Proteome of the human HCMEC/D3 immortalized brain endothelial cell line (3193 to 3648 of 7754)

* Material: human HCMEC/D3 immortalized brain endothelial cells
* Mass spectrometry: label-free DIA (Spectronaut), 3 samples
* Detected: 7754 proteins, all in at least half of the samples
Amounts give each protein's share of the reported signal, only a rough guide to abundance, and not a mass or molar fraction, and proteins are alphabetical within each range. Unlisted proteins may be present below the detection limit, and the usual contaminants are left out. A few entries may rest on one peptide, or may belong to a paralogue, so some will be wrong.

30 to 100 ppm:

| Gene | Description |
| --- | --- |
| AAMDC | Mth938 domain-containing protein |
| AAR2 | Protein AAR2 homolog |
| AARS2 | Alanine--tRNA ligase, mitochondrial |
| AASS | Alpha-aminoadipic semialdehyde synthase, mitochondrial |
| ABCF3 | ATP-binding cassette sub-family F member 3 |
| ABLIM3 | Actin-binding LIM protein 3 |
| ABT1 | Activator of basal transcription 1 |
| ACADS | Short-chain specific acyl-CoA dehydrogenase, mitochondrial |
| ACAP2 | Arf-GAP with coiled-coil, ANK repeat and PH domain-containing protein 2 |
| ACSF2 | Medium-chain acyl-CoA ligase ACSF2, mitochondrial |
| ACYP1 | Acylphosphatase-1 |
| ADI1 | Acireductone dioxygenase |
| AKAP8L | A-kinase anchor protein 8-like |
| AMDHD2 | N-acetylglucosamine-6-phosphate deacetylase |
| ANAPC1 | Anaphase-promoting complex subunit 1 |
| ANO10 | Anoctamin-10 |
| AP3B2 | AP-3 complex subunit beta-2 |
| AP4E1 | AP-4 complex subunit epsilon-1 |
| APOBEC3B | DNA dC->dU-editing enzyme APOBEC-3B |
| APOE | Apolipoprotein E |
| ARFGAP3 | ADP-ribosylation factor GTPase-activating protein 3 |
| ASAP1 | Arf-GAP with SH3 domain, ANK repeat and PH domain-containing protein 1 |
| ASCC2 | Activating signal cointegrator 1 complex subunit 2 |
| ASCC3 | Activating signal cointegrator 1 complex subunit 3 |
| ASL | Argininosuccinate lyase |
| ASPSCR1 | Tether containing UBX domain for GLUT4 |
| ATAD1 | Outer mitochondrial transmembrane helix translocase |
| ATAD3B | ATPase family AAA domain-containing protein 3B |
| ATE1 | Arginyl-tRNA--protein transferase 1 |
| ATG16L1 | Autophagy-related protein 16-1 |
| ATP6V1H | V-type proton ATPase subunit H |
| ATXN7L3B | Ataxin-7-like protein 3B |
| BBX | HMG box transcription factor BBX |
| BCKDHA | 2-oxoisovalerate dehydrogenase subunit alpha, mitochondrial |
| BIRC6 | Dual E2 ubiquitin-conjugating enzyme/E3 ubiquitin-protein ligase BIRC6 |
| BNIP1 | Vesicle transport protein SEC20 |
| BPTF | Nucleosome-remodeling factor subunit BPTF |
| BRAT1 | Integrator complex assembly factor BRAT1 |
| BRD8 | Bromodomain-containing protein 8 |
| BRI3 | Membrane protein BRI3 |
| BST1 | ADP-ribosyl cyclase/cyclic ADP-ribose hydrolase 2 |
| BUD31 | Protein BUD31 homolog |
| C11orf98 | Uncharacterized protein C11orf98 |
| C2orf49 | Ashwin |
| C6orf120 | UPF0669 protein C6orf120 |
| CAAP1 | Caspase activity and apoptosis inhibitor 1 |
| CAB39 | Calcium-binding protein 39 |
| CALCOCO1 | Calcium-binding and coiled-coil domain-containing protein 1 |
| CARD6 | Caspase recruitment domain-containing protein 6 |
| CARS2 | Probable cysteine--tRNA ligase, mitochondrial |
| CASKIN2 | Caskin-2 |
| CASP1 | Caspase-1 |
| CASP7 | Caspase-7 |
| CCDC86 | Coiled-coil domain-containing protein 86 |
| CCDC9 | Coiled-coil domain-containing protein 9 |
| CCNB2 | G2/mitotic-specific cyclin-B2 |
| CCZ1B/CCZ1 | Vacuolar fusion protein CCZ1 homolog B |
| CDC34 | Ubiquitin-conjugating enzyme E2 R1 |
| CEBPB | CCAAT/enhancer-binding protein beta |
| CENPB | Major centromere autoantigen B |
| CHAF1B | Chromatin assembly factor 1 subunit B |
| CHCHD4 | Mitochondrial intermembrane space import and assembly protein 40 |
| CHD9 | Chromodomain-helicase-DNA-binding protein 9 |
| CHMP4A | Charged multivesicular body protein 4a |
| CHURC1 | Protein Churchill |
| CIP2A | Protein CIP2A |
| CKS2 | Cyclin-dependent kinases regulatory subunit 2 |
| CLDN11 | Claudin-11 |
| CLPTM1 | Putative lipid scramblase CLPTM1 |
| CNOT2 | CCR4-NOT transcription complex subunit 2 |
| CNPY3 | Protein canopy homolog 3 |
| CNPY4 | Protein canopy homolog 4 |
| COA3 | Cytochrome c oxidase assembly factor 3 homolog, mitochondrial |
| COG4 | Conserved oligomeric Golgi complex subunit 4 |
| COG5 | Conserved oligomeric Golgi complex subunit 5 |
| COMMD1 | COMM domain-containing protein 1 |
| COMMD10 | COMM domain-containing protein 10 |
| COMMD2 | COMM domain-containing protein 2 |
| COMMD4 | COMM domain-containing protein 4 |
| COMMD6 | COMM domain-containing protein 6 |
| COMMD9 | COMM domain-containing protein 9 |
| COPRS | Coordinator of PRMT5 and differentiation stimulator |
| CPD | Carboxypeptidase D |
| CPSF3 | Cleavage and polyadenylation specificity factor subunit 3 |
| CRAT | Carnitine O-acetyltransferase |
| CREB3 | Cyclic AMP-responsive element-binding protein 3 |
| CRIP1 | Cysteine-rich protein 1 |
| CRYBG1 | Beta/gamma crystallin domain-containing protein 1 |
| CTPS2 | CTP synthase 2 |
| CUL5 | Cullin-5 |
| CUX1 | Homeobox protein cut-like 1 |
| CWC25 | Pre-mRNA-splicing factor CWC25 homolog |
| CWC27 | Spliceosome-associated protein CWC27 homolog |
| CYBRD1 | Plasma membrane ascorbate-dependent reductase CYBRD1 |
| CYP20A1 | Cytochrome P450 20A1 |
| DBR1 | Lariat debranching enzyme |
| DCAF13 | DDB1- and CUL4-associated factor 13 |
| DCPS | m7GpppX diphosphatase |
| DCTD | Deoxycytidylate deaminase |
| DCUN1D4 | DCN1-like protein 4 |
| DDI2 | Protein DDI1 homolog 2 |
| DDX41 | Probable ATP-dependent RNA helicase DDX41 |
| DDX55 | ATP-dependent RNA helicase DDX55 |
| DENND10 | DENN domain-containing protein 10 |
| DHRS11 | Dehydrogenase/reductase SDR family member 11 |
| DHX29 | ATP-dependent RNA helicase DHX29 |
| DHX38 | Pre-mRNA-splicing factor ATP-dependent RNA helicase PRP16 |
| DIAPH3 | Protein diaphanous homolog 3 |
| DIP2B | Disco-interacting protein 2 homolog B |
| DNAJB12 | DnaJ homolog subfamily B member 12 |
| DNAJC10 | DnaJ homolog subfamily C member 10 |
| DNAJC19 | Mitochondrial import inner membrane translocase subunit TIM14 |
| DNAJC21 | DnaJ homolog subfamily C member 21 |
| DNMBP | Dynamin-binding protein |
| DOCK10 | Dedicator of cytokinesis protein 10 |
| DTX3L | E3 ubiquitin-protein ligase DTX3L |
| DUSP12 | Dual specificity protein phosphatase 12 |
| DVL2 | Segment polarity protein dishevelled homolog DVL-2 |
| ECT2 | Protein ECT2 |
| EEFSEC | Selenocysteine-specific elongation factor |
| EIF2B5 | Translation initiation factor eIF2B subunit epsilon |
| ELAVL4 | ELAV-like protein 4 |
| ELOA | Elongin-A |
| ELOVL1 | Very long chain fatty acid elongase 1 |
| ELOVL5 | Very long chain fatty acid elongase 5 |
| EMC8 | ER membrane protein complex subunit 8 |
| EPB41 | Protein 4.1 |
| EPN1 | Epsin-1 |
| ERAP2 | Endoplasmic reticulum aminopeptidase 2 |
| ERLEC1 | Endoplasmic reticulum lectin 1 |
| ETHE1 | Persulfide dioxygenase ETHE1, mitochondrial |
| EXOC1 | Exocyst complex component 1 |
| EXOSC5 | Exosome complex component RRP46 |
| FAM107B | Protein FAM107B |
| FAM118B | Protein FAM118B |
| FANCI | Fanconi anemia group I protein |
| FDX1 | Adrenodoxin, mitochondrial |
| FHL3 | Four and a half LIM domains protein 3 |
| FKBP15 | FK506-binding protein 15 |
| FN3KRP | Ketosamine-3-kinase |
| FOSL1 | Fos-related antigen 1 |
| FRG1 | Protein FRG1 |
| FXN | Frataxin, mitochondrial |
| FYCO1 | FYVE and coiled-coil domain-containing protein 1 |
| GALNT13 | Polypeptide N-acetylgalactosaminyltransferase 13 |
| GATAD2B | Transcriptional repressor p66-beta |
| GCC2 | GRIP and coiled-coil domain-containing protein 2 |
| GEMIN2 | Gem-associated protein 2 |
| GEMIN5 | Gem-associated protein 5 |
| GINS3 | DNA replication complex GINS protein PSF3 |
| GJA1 | Gap junction alpha-1 protein |
| GLG1 | Golgi apparatus protein 1 |
| GLTP | Glycolipid transfer protein |
| GLYR1 | Cytokine-like nuclear factor N-PAC |
| GMPPA | Mannose-1-phosphate guanylyltransferase regulatory subunit alpha |
| GNL2 | Nucleolar GTP-binding protein 2 |
| GOLGA4 | Golgin subfamily A member 4 |
| GOLGA5 | Golgin subfamily A member 5 |
| GPAA1 | GPI-anchor transamidase component GPAA1 |
| GPATCH4 | G patch domain-containing protein 4 |
| GPD1L | Glycerol-3-phosphate dehydrogenase 1-like protein |
| GRWD1 | Glutamate-rich WD repeat-containing protein 1 |
| GSPT2 | Eukaryotic peptide chain release factor GTP-binding subunit ERF3B |
| GTF3C1 | General transcription factor 3C polypeptide 1 |
| HAGH | Hydroxyacylglutathione hydrolase, mitochondrial |
| HAUS8 | HAUS augmin-like complex subunit 8 |
| HDAC2 | Histone deacetylase 2 |
| HDAC7 | Histone deacetylase 7 |
| HDGFL3 | Hepatoma-derived growth factor-related protein 3 |
| HELLS | Lymphoid-specific helicase |
| HIKESHI | Protein Hikeshi |
| HLTF | Helicase-like transcription factor |
| HSP90AA4P | Putative heat shock protein HSP 90-alpha A4 |
| HSP90AB3P | Putative heat shock protein HSP 90-beta-3 |
| HTATIP2 | Protein HTATIP2 |
| IFITM2 | Interferon-induced transmembrane protein 2 |
| ILKAP | Integrin-linked kinase-associated serine/threonine phosphatase 2C |
| ILVBL | 2-hydroxyacyl-CoA lyase 2 |
| ING3 | Inhibitor of growth protein 3 |
| INPP5F | Phosphatidylinositide phosphatase SAC2 |
| INSC | Protein inscuteable homolog |
| INTS13 | Integrator complex subunit 13 |
| IRF9 | Interferon regulatory factor 9 |
| ISCA2 | Iron-sulfur cluster assembly 2 homolog, mitochondrial |
| ITPR2 | Inositol 1,4,5-trisphosphate-gated calcium channel ITPR2 |
| ITPRIP | Inositol 1,4,5-trisphosphate receptor-interacting protein |
| ITSN2 | Intersectin-2 |
| KDM1A | Lysine-specific histone demethylase 1A |
| KDM3A | Lysine-specific demethylase 3A |
| KEAP1 | Kelch-like ECH-associated protein 1 |
| KIF14 | Kinesin-like protein KIF14 |
| KYAT3 | Kynurenine--oxoglutarate transaminase 3 |
| LAMA2 | Laminin subunit alpha-2 |
| LAMB3 | Laminin subunit beta-3 |
| LAMTOR3 | Ragulator complex protein LAMTOR3 |
| LEO1 | RNA polymerase-associated protein LEO1 |
| LLGL1 | Lethal(2) giant larvae protein homolog 1 |
| LRP10 | Low-density lipoprotein receptor-related protein 10 |
| LRSAM1 | E3 ubiquitin-protein ligase LRSAM1 |
| LSG1 | Large subunit GTPase 1 homolog |
| LSM14B | Protein LSM14 homolog B |
| MAFF | Transcription factor MafF |
| MALT1 | Mucosa-associated lymphoid tissue lymphoma translocation protein 1 |
| MAN2B1 | Lysosomal alpha-mannosidase |
| MAP4K4 | Mitogen-activated protein kinase kinase kinase kinase 4 |
| MAPKBP1 | Mitogen-activated protein kinase-binding protein 1 |
| MBD1 | Methyl-CpG-binding domain protein 1 |
| MBD3 | Methyl-CpG-binding domain protein 3 |
| MDN1 | Midasin |
| MEAF6 | Chromatin modification-related protein MEAF6 |
| MED18 | Mediator of RNA polymerase II transcription subunit 18 |
| MED23 | Mediator of RNA polymerase II transcription subunit 23 |
| METTL3 | N(6)-adenosine-methyltransferase catalytic subunit METTL3 |
| MICAL2 | [F-actin]-monooxygenase MICAL2 |
| MKRN2 | E3 ubiquitin-protein ligase makorin-2 |
| MLH1 | DNA mismatch repair protein Mlh1 |
| MMUT | Methylmalonyl-CoA mutase, mitochondrial |
| MND1 | Meiotic nuclear division protein 1 homolog |
| MOCS2 | Molybdopterin synthase sulfur carrier subunit |
| MPDU1 | Mannose-P-dolichol utilization defect 1 protein |
| MPZL1 | Myelin protein zero-like protein 1 |
| MRI1 | Methylthioribose-1-phosphate isomerase |
| MRPL17 | Large ribosomal subunit protein bL17m |
| MRPL22 | Large ribosomal subunit protein uL22m |
| MRPL47 | Large ribosomal subunit protein uL29m |
| MRPL53 | Large ribosomal subunit protein mL53 |
| MRPS17 | Small ribosomal subunit protein uS17m |
| MRPS18A | Large ribosomal subunit protein mL66 |
| MRPS21 | Small ribosomal subunit protein bS21m |
| MSRB3 | Methionine-R-sulfoxide reductase B3 |
| MTMR6 | Phosphatidylinositol-3,5-bisphosphate 3-phosphatase MTMR6 |
| MYEF2 | Myelin expression factor 2 |
| MZT2B | Mitotic-spindle organizing protein 2B |
| NAA20 | N-alpha-acetyltransferase 20 |
| NADK2 | NAD kinase 2, mitochondrial |
| NAGA | Alpha-N-acetylgalactosaminidase |
| NDC1 | Nucleoporin NDC1 |
| NDRG1 | Protein NDRG1 |
| NDUFS4 | NADH dehydrogenase [ubiquinone] iron-sulfur protein 4, mitochondrial |
| NEBL | Nebulette |
| NES | Nestin |
| NFIB | Nuclear factor 1 B-type |
| NGDN | Neuroguidin |
| NHLRC2 | NHL repeat-containing protein 2 |
| NKRF | NF-kappa-B-repressing factor |
| NOB1 | RNA-binding protein NOB1 |
| NOC3L | Nucleolar complex protein 3 homolog |
| NOL7 | U3 small nucleolar RNA-associated protein NOL7 |
| NOP16 | Nucleolar protein 16 |
| NRF1 | Nuclear respiratory factor 1 |
| NRM | Nurim |
| NRP1 | Neuropilin-1 |
| NT5C3A | Cytosolic 5'-nucleotidase 3A |
| NTPCR | Cancer-related nucleoside-triphosphatase |
| NUBPL | Iron-sulfur cluster transfer protein NUBPL |
| NUMBL | Numb-like protein |
| NUP188 | Nucleoporin NUP188 |
| OGFOD1 | Prolyl 3-hydroxylase OGFOD1 |
| OSBPL3 | Oxysterol-binding protein-related protein 3 |
| OSGEP | tRNA N6-adenosine threonylcarbamoyltransferase |
| OTULIN | Ubiquitin thioesterase otulin |
| OXSM | 3-oxoacyl-[acyl-carrier-protein] synthase, mitochondrial |
| PACS1 | Phosphofurin acidic cluster sorting protein 1 |
| PACSIN3 | Protein kinase C and casein kinase substrate in neurons protein 3 |
| PAG1 | Phosphoprotein associated with glycosphingolipid-enriched microdomains 1 |
| PAPOLA | Poly(A) polymerase alpha |
| PARP4 | Protein mono-ADP-ribosyltransferase PARP4 |
| PBK | Lymphokine-activated killer T-cell-originated protein kinase |
| PCYOX1 | Prenylcysteine oxidase 1 |
| PDCD2L | Programmed cell death protein 2-like |
| PDLIM2 | PDZ and LIM domain protein 2 |
| PDPR | Pyruvate dehydrogenase phosphatase regulatory subunit, mitochondrial |
| PET100 | Protein PET100 homolog, mitochondrial |
| PEX11B | Peroxisomal membrane protein 11B |
| PGM3 | Phosphoacetylglucosamine mutase |
| PHPT1 | 14 kDa phosphohistidine phosphatase |
| PIGU | GPI-anchor transamidase component PIGU |
| PIP4K2C | Phosphatidylinositol 5-phosphate 4-kinase type-2 gamma |
| PITHD1 | PITH domain-containing protein 1 |
| PITPNA | Phosphatidylinositol transfer protein alpha isoform |
| PKN3 | Serine/threonine-protein kinase N3 |
| PLBD2 | Putative phospholipase B-like 2 |
| PLEKHO2 | Pleckstrin homology domain-containing family O member 2 |
| PLGRKT | Plasminogen receptor (KT) |
| PLSCR3 | Phospholipid scramblase 3 |
| POLA1 | DNA polymerase alpha catalytic subunit |
| POLR2A | DNA-directed RNA polymerase II subunit RPB1 |
| POLR2D | DNA-directed RNA polymerase II subunit RPB4 |
| POLR2G | DNA-directed RNA polymerase II subunit RPB7 |
| POLR3F | DNA-directed RNA polymerase III subunit RPC6 |
| PPIG | Peptidyl-prolyl cis-trans isomerase G |
| PPIP5K2 | Inositol hexakisphosphate and diphosphoinositol-pentakisphosphate kinase 2 |
| PPP1R13L | RelA-associated inhibitor |
| PPP1R15B | Protein phosphatase 1 regulatory subunit 15B |
| PPP2CB | Serine/threonine-protein phosphatase 2A catalytic subunit beta isoform |
| PPP2R5E | Serine/threonine-protein phosphatase 2A 56 kDa regulatory subunit epsilon isoform |
| PPP4R2 | Serine/threonine-protein phosphatase 4 regulatory subunit 2 |
| PPWD1 | Peptidylprolyl isomerase domain and WD repeat-containing protein 1 |
| PRKACA | cAMP-dependent protein kinase catalytic subunit alpha |
| PRPF38B | Pre-mRNA-splicing factor 38B |
| PRPF39 | Pre-mRNA-processing factor 39 |
| PSMB8 | Proteasome subunit beta type-8 |
| PTP4A2 | Protein tyrosine phosphatase type IVA 2 |
| PTTG1/PTTG2 | Securin |
| PUS1 | Pseudouridylate synthase 1 homolog |
| R3HDM4 | R3H domain-containing protein 4 |
| RAB30 | Ras-related protein Rab-30 |
| RABEP2 | Rab GTPase-binding effector protein 2 |
| RABGGTA | Geranylgeranyl transferase type-2 subunit alpha |
| RABL6 | Rab-like protein 6 |
| RAD51AP1 | RAD51-associated protein 1 |
| RAI14 | Ankycorbin |
| RANBP10 | Ran-binding protein 10 |
| RAP2B | Ras-related protein Rap-2b |
| RASSF2 | Ras association domain-containing protein 2 |
| RBBP9 | Serine hydrolase RBBP9 |
| RBFOX2 | RNA binding protein fox-1 homolog 2 |
| RBM12B | RNA-binding protein 12B |
| RBM5 | RNA-binding protein 5 |
| RBMX2 | RNA-binding motif protein, X-linked 2 |
| RHOT1 | Mitochondrial Rho GTPase 1 |
| RIDA | 2-iminobutanoate/2-iminopropanoate deaminase |
| RIF1 | Telomere-associated protein RIF1 |
| RIPOR1 | Rho family-interacting cell polarization regulator 1 |
| RNASEH2C | Ribonuclease H2 subunit C |
| RNF115 | E3 ubiquitin-protein ligase RNF115 |
| RNF13 | E3 ubiquitin-protein ligase RNF13 |
| RNF181 | E3 ubiquitin-protein ligase RNF181 |
| RNMT | mRNA cap guanine-N(7) methyltransferase |
| RPRD1A | Regulation of nuclear pre-mRNA domain-containing protein 1A |
| RPS6KA3 | Ribosomal protein S6 kinase alpha-3 |
| RPS6KB1 | Ribosomal protein S6 kinase beta-1 |
| RRAS2 | Ras-related protein R-Ras2 |
| RRP7A | Ribosomal RNA-processing protein 7 homolog A |
| RRP8 | Ribosomal RNA-processing protein 8 |
| RSF1 | Remodeling and spacing factor 1 |
| RUFY1 | RUN and FYVE domain-containing protein 1 |
| RUSF1 | RUS family member 1 |
| RWDD1 | RWD domain-containing protein 1 |
| SCAF8 | SR-related and CTD-associated factor 8 |
| SCAMP2 | Secretory carrier-associated membrane protein 2 |
| SDAD1 | Protein SDA1 homolog |
| SDC1 | Syndecan-1 |
| SEC14L1 | SEC14-like protein 1 |
| SERPINB1 | Leukocyte elastase inhibitor |
| SFSWAP | Splicing factor, suppressor of white-apricot homolog |
| SKA1 | SKA complex subunit 1 |
| SKIC2 | Superkiller complex protein 2 |
| SLC12A4 | Solute carrier family 12 member 4 |
| SLC25A10 | Mitochondrial dicarboxylate carrier |
| SLC39A7 | Zinc transporter SLC39A7 |
| SLC7A1 | High affinity cationic amino acid transporter 1 |
| SLIT1 | Slit homolog 1 protein |
| SLTM | SAFB-like transcription modulator |
| SLU7 | Pre-mRNA-splicing factor SLU7 |
| SMAD2 | Mothers against decapentaplegic homolog 2 |
| SMAD4 | Mothers against decapentaplegic homolog 4 |
| SMARCA1 | SWI/SNF-related matrix-associated actin-dependent regulator of chromatin subfamily A member 1 |
| SNF8 | Vacuolar-sorting protein SNF8 |
| SNX33 | Sorting nexin-33 |
| SP3 | Transcription factor Sp3 |
| SPC24 | Kinetochore protein Spc24 |
| SPC25 | Kinetochore protein Spc25 |
| SPDL1 | Protein Spindly |
| SPECC1L | Cytospin-A |
| SRC | Proto-oncogene tyrosine-protein kinase Src |
| SRPK2 | SRSF protein kinase 2 |
| STAT6 | Signal transducer and activator of transcription 6 |
| STEEP1 | STING ER exit protein |
| STK26 | Serine/threonine-protein kinase 26 |
| STK3 | Serine/threonine-protein kinase 3 |
| STRIP1 | Striatin-interacting protein 1 |
| STX10 | Syntaxin-10 |
| STX16 | Syntaxin-16 |
| STX8 | Syntaxin-8 |
| SURF6 | Surfeit locus protein 6 |
| SVIP | Small VCP/p97-interacting protein |
| SYNGR2 | Synaptogyrin-2 |
| SYTL4 | Synaptotagmin-like protein 4 |
| TAB1 | TGF-beta-activated kinase 1 and MAP3K7-binding protein 1 |
| TACC2 | Transforming acidic coiled-coil-containing protein 2 |
| TACO1 | Translational activator of cytochrome c oxidase 1 |
| TACSTD2 | Tumor-associated calcium signal transducer 2 |
| TAGLN | Transgelin |
| TAOK1 | Serine/threonine-protein kinase TAO1 |
| TAOK3 | Serine/threonine-protein kinase TAO3 |
| TATDN1 | Deoxyribonuclease TATDN1 |
| TBC1D10A | TBC1 domain family member 10A |
| TBC1D13 | TBC1 domain family member 13 |
| TBC1D5 | TBC1 domain family member 5 |
| TBRG4 | FAST kinase domain-containing protein 4 |
| TES | Testin |
| TEX13C | Testis-expressed protein 13C |
| THEM6 | Protein THEM6 |
| THUMPD3 | tRNA (guanine(6)-N(2))-methyltransferase THUMP3 |
| TIMM23 | Mitochondrial import inner membrane translocase subunit Tim23 |
| TIMM50 | Mitochondrial import inner membrane translocase subunit TIM50 |
| TIMM8A | Mitochondrial import inner membrane translocase subunit Tim8 A |
| TJAP1 | Tight junction-associated protein 1 |
| TLE4 | Transducin-like enhancer protein 4 |
| TMEM179B | Transmembrane protein 179B |
| TMEM185B | Transmembrane protein 185B |
| TMEM205 | Transmembrane protein 205 |
| TMEM263 | Transmembrane protein 263 |
| TMUB1 | Transmembrane and ubiquitin-like domain-containing protein 1 |
| TNPO3 | Transportin-3 |
| TOE1 | Target of EGR1 protein 1 |
| TRAPPC12 | Trafficking protein particle complex subunit 12 |
| TRAPPC5 | Trafficking protein particle complex subunit 5 |
| TRIM21 | E3 ubiquitin-protein ligase TRIM21 |
| TRIP11 | Thyroid receptor-interacting protein 11 |
| TRMT1 | tRNA (guanine(26)-N(2))-dimethyltransferase |
| TRPV2 | Transient receptor potential cation channel subfamily V member 2 |
| TSC2 | Tuberin |
| TSG101 | Tumor susceptibility gene 101 protein |
| TSPYL1 | Testis-specific Y-encoded-like protein 1 |
| TTC27 | Tetratricopeptide repeat protein 27 |
| TTC4 | Tetratricopeptide repeat protein 4 |
| TTL | Tubulin--tyrosine ligase |
| TTPAL | Alpha-tocopherol transfer protein-like |
| UBA5 | Ubiquitin-like modifier-activating enzyme 5 |
| UBE2B | Ubiquitin-conjugating enzyme E2 B |
| UBE2J1 | Ubiquitin-conjugating enzyme E2 J1 |
| UBE2O | (E3-independent) E2 ubiquitin-conjugating enzyme |
| UBE4A | Ubiquitin conjugation factor E4 A |
| UBLCP1 | Ubiquitin-like domain-containing CTD phosphatase 1 |
| UBQLN4 | Ubiquilin-4 |
| UQCC2 | Ubiquinol-cytochrome c reductase complex assembly factor 2 |
| UQCRH | Cytochrome b-c1 complex subunit 6, mitochondrial |
| URB1 | Nucleolar pre-ribosomal-associated protein 1 |
| USP15 | Ubiquitin carboxyl-terminal hydrolase 15 |
| USP25 | Ubiquitin carboxyl-terminal hydrolase 25 |
| UTP11 | Probable U3 small nucleolar RNA-associated protein 11 |
| VAC14 | Protein VAC14 homolog |
| VAMP7 | Vesicle-associated membrane protein 7 |
| VEZF1 | Vascular endothelial zinc finger 1 |
| VMA21 | Vacuolar ATPase assembly integral membrane protein VMA21 |
| VPS13C | Intermembrane lipid transfer protein VPS13C |
| VPS18 | Vacuolar protein sorting-associated protein 18 homolog |
| VPS26C | Vacuolar protein sorting-associated protein 26C |
| VPS33A | Vacuolar protein sorting-associated protein 33A |
| WARS1 | Tryptophan--tRNA ligase, cytoplasmic |
| WASH3P/WASH2P | Putative WAS protein family homolog 3 |
| WASHC3 | WASH complex subunit 3 |
| WASHC5 | WASH complex subunit 5 |
| WBP4 | WW domain-binding protein 4 |
| WRNIP1 | ATPase WRNIP1 |
| XPO7 | Exportin-7 |
| XRN1 | 5'-3' exoribonuclease 1 |
| YAE1 | Protein YAE1 homolog |
| YIPF4 | Protein YIPF4 |
| YY1 | Transcriptional repressor protein YY1 |
| ZCRB1 | Zinc finger CCHC-type and RNA-binding motif-containing protein 1 |
| ZMYND8 | MYND-type zinc finger-containing chromatin reader ZMYND8 |
| ZNF598 | E3 ubiquitin-protein ligase ZNF598 |
| ZNF879 | Zinc finger protein 879 |